Mytilus galloprovincialis MGAL_10B037537, glutamate dehydrogenase

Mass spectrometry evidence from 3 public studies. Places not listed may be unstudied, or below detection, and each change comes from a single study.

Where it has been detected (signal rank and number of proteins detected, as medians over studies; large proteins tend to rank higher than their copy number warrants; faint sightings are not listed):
• gill — rank 240 of 3600 (1 study)
• oocytes — rank 220 of 2700 (1 study)
• hemocytes — rank 260 of 1100 (1 study)